== ribC – Riboflavin synthase, Escherichia coli [P0AFU8] ==

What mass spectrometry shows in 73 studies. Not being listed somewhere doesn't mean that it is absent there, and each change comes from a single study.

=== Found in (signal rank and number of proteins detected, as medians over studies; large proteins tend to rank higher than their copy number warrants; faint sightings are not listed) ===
- cultured cells (Escherichia coli with Eggerthella lenta)  #400 of 1300 (1 study)
- cultured cells (Escherichia coli with Escherichia phage hildybeyeler)  #550 of 2400 (1 study)
- cultured cells (Escherichia coli with Escherichia virus T7)  #680 of 2700 (1 study)
- cultured cells  #520 of 1600 (64 studies, middle half 410 to 630)
- cultured cells (Escherichia coli with Piromyces finnis)  #660 of 1600 (1 study)
- adhered cells  #550 of 1000 (1 study)
- biofilm  #870 of 2100 (2 studies, 820 to 920)
- SNU-C5 cells (Homo sapiens with Escherichia coli)  #5800 of 9100 (1 study)

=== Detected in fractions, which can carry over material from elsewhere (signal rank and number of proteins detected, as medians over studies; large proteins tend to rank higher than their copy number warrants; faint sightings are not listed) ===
- cultured cells, soluble fraction  #280 of 2100 (1 study)
- cultured cells, insoluble fraction  #380 of 2100 (1 study)
- culture medium (Escherichia phage lambda with Escherichia coli)  #430 of 1500 (1 study)
- cultured cells, protein aggregates  #640 of 2400 (1 study)

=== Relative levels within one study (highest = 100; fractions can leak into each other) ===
- fractions of cultured cells: Tris-soluble fraction 100

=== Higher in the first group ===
- Escherichia coli K-12 DH5α cells grown in M9LB medium | early stationary phase vs exponential phase | 1.4x (n=3)
- OOPS interphase (protein-RNA adducts) from UV-cross-linked Escherichia coli K-12 DH5α cells grown in M9LB medium | early stationary phase vs exponential phase | 1.4x (n=3)
- human SNU-C5 colorectal cancer cells | EPEC-0 infection (2 h) vs uninfected | 7.7x (n=2)
- human SNU-C5 colorectal cancer cells | EPEC-1 infection (2 h) vs uninfected | 38x (n=2)
- human SNU-C5 colorectal cancer cells | EPEC-2 infection (2 h) vs uninfected | 33x (n=2)
- human SNU-C5 colorectal cancer cells | EPEC-1 TirAA infection (2 h) vs uninfected | 47x (n=2)

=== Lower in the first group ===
- Escherichia coli K-12 MG1655 cells grown in Gutnick minimal medium and nitrogen-starved for 24 h | sdsR deletion vs wild type | 1.5x (n=3)
- Escherichia coli ATCC 25922 grown to early stationary phase in Mueller-Hinton broth | nitroxoline-resistant mutant M10 vs wild type | 1.7x (n=4)

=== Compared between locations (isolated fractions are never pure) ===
- Escherichia coli K-12 MG1655 cells grown in LB to early stationary phase | Tris/Triton X-100-soluble fraction vs Tris-soluble fraction | quantified only in Tris-soluble (n=3)
- Escherichia coli cultured cells | outer membrane vesicles vs parent whole bacteria | 5.8x lower (n=3)